Signal transducer and activator of transcription 4 (Stat4), Mus musculus [P42228]

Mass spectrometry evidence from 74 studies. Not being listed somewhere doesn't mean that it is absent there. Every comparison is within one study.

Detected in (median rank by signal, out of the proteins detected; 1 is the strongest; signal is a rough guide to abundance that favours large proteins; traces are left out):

- activated splenocytes  no. 650 of 5000 (1 study)
- blood myeloid cells  no. 1000 of 6000 (1 study)
- CD8+ T cells  no. 1300 of 6500 (14 studies, middle half 890 to 1500)
- naive CD8+ T cells  no. 1100 of 4700 (2 studies, 1100 to 1200)
- natural killer cells  no. 1100 of 4600 (2 studies, 810 to 1500)
- B cells  no. 1800 of 6800 (2 studies, 1800 to 1900)
- T-cell blasts  no. 1500 of 4100 (1 study)
- CD4+ T cells  no. 1900 of 7100 (7 studies, 1200 to 2600)
- testis  no. 1700 of 5500 (4 studies, 1400 to 2000)
- cytotoxic T cells  no. 1900 of 6600 (5 studies, 1700 to 2000)
- spleen T cells  no. 1400 of 3300 (1 study)
- activated CD4+ T cells  no. 1700 of 4600 (2 studies, 1600 to 1700)
- activated T cells  no. 1300 of 2300 (1 study)
- naive CD4+ T cells  no. 1900 of 4200 (2 studies, 1400 to 2400)
- T cells  no. 2200 of 5700 (2 studies, 2000 to 2400)
- activated B cells  no. 2800 of 7800 (2 studies, 2500 to 3100)
- round spermatids  no. 2600 of 6100 (2 studies, 1600 to 3600)
- Th2 cells  no. 2900 of 7200 (2 studies, 2800 to 3000)
- lymph node T cells  no. 3100 of 7000 (1 study)
- spleen B cells  no. 3000 of 5900 (2 studies, 2500 to 3600)
- forearm bone  no. 3200 of 6400 (1 study)
- γδT17 cells  no. 3100 of 6100 (1 study)
- spleen  no. 3600 of 8100 (5 studies, 2000 to 4800)
- pelvis  no. 3600 of 6100 (1 study)
- spinal cord macrophages  no. 4500 of 8400 (1 study)
- mast cells  no. 4200 of 6600 (1 study)
- peritoneal macrophages  no. 4500 of 6800 (1 study)
- blood progenitor cells  no. 5400 of 8300 (1 study)
- bone marrow-derived macrophages  no. 5400 of 7800 (1 study)

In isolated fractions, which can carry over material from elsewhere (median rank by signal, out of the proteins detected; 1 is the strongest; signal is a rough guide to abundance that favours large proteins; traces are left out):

- T-cell blasts, T-cell immunological synaptosomes  no. 580 of 3300 (1 study)

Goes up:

- LPS + IL-4 stimulation vs naive [primary B cells from mouse lymph nodes, activated in culture]: 1.6-fold (n=3)
- LPS and IL-4 (24 h) vs naive [CD19+ B cells sorted from lymph nodes of adult C57BL/6 mice]: 2.1-fold (n=3)
- anti-CD40 (40 h) vs naive [B cells purified from lymph nodes of adult C57BL/6 mice]: 1.9-fold (n=3)
- anti-CD40 + IL-4 (40 h) vs naive [B cells purified from lymph nodes of adult C57BL/6 mice]: 1.7-fold (n=3)
- anti-IgM (40 h) vs naive [B cells purified from lymph nodes of adult C57BL/6 mice]: 3.2-fold (n=3)
- anti-IgM + anti-CD40 (40 h) vs naive [B cells purified from lymph nodes of adult C57BL/6 mice]: 5.2-fold (n=3); this study has 2 more such comparisons
- DSS colitis day 10 vs healthy [decellularized extracellular matrix of colon from mice]: 2-fold (n=5)
- DSS colitis day 80 vs healthy [decellularized extracellular matrix of colon from mice]: 2.3-fold (n=5)
- IL-4 vs untreated [cultured primary mouse mast cells]: 1.5-fold (n=4)
- 4 weeks vs 1 week of age [spleen of C57BL/6J mice]: 3.3-fold (n=10)
- 8 weeks vs 4 weeks of age [spleen of C57BL/6J mice]: 1.6-fold (n=10)
- activated (CD11a-positive) vs control (CD11a-negative) CD4+ T cells, in wild-type mice [flow-sorted splenic CD4+ T cells from Plasmodium chabaudi-infected mice at day 6 of infection]: 8.2-fold (n=3)
- activated (CD11a-positive) vs control (CD11a-negative) CD4+ T cells, in P2rx7 knockout mice [flow-sorted splenic CD4+ T cells from Plasmodium chabaudi-infected mice at day 6 of infection]: 7.5-fold (n=3)
- Stat3 S727 mutant vs wild type [in vitro differentiated Th17 T cells from mouse]: 4.2-fold (n=4)

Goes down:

- Compound 27 Elovl1 inhibitor (7 days) vs vehicle [membrane fraction of bone marrow cells from INR leukemic mice co-cultured with bone marrow endothelial cells]: 1.6-fold (n=3)
- FOXK1 overexpression vs empty vector, non-stimulated [primary CD4+ T cells from mice transduced with a Foxk1 vector vs primary CD4+ T cells from mice transduced with an empty vector]: 1.5-fold (n=4)
- CpG ODN 1668 vs vehicle control [CD8+ T cells from mouse spleen expanded ex vivo]: 1.8-fold (n=5)
- high-fat diet-induced obesity vs chow-fed control [inguinal white adipose tissue of adult male C57BL/6J mice]: 3-fold (n=5)
- 24 h 2D culture of primary hepatocytes vs whole liver [primary hepatocytes isolated from liver of adult male C57BL/6NTac mice and 2D-cultured vs liver of adult male C57BL/6NTac mice]: quantified only in Liver (n=8)
- cold (5 °C) vs thermoneutral (30 °C), 3 weeks [subcutaneous white adipose tissue of male C57BL/6J mice]: 2.6-fold (n=5)
- Mov10l1 conditional knockout vs littermate control [testes of adult mice]: 28-fold (n=5)
- NHWD870 (4 mg/kg, 3 weeks) vs untreated [testis of six-week-old male C57 mice]: 2.3-fold (n=3)

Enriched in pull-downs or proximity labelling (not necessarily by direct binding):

- BirA*-Roquin-1 pull-down vs BirA* alone [streptavidin pull-downs of BirA*-fusion proximity labeling in mouse embryonic fibroblasts (MEFs)]: 7.7-fold (n=4)

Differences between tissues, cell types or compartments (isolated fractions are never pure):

- TIS vs parental cell lysate [Mus musculus T-cell blasts]: 6-fold higher (n=3)
- exosomes vs parental cell lysate [Mus musculus T-cell blasts]: 34-fold lower (n=3)
- TIS vs parental cell lysate [Mus musculus T-cell blasts]: 8.3-fold lower (n=3)
- thymus vs spleen [Mus musculus]: 3.9-fold lower (n=3)

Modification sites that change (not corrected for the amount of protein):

- Y694 phosphorylation (P42228): TCR stimulation (120 s) vs unstimulated [short-term expanded primary CD4+ T cells from mouse lymph nodes and spleen]: 2.1-fold higher (n=3)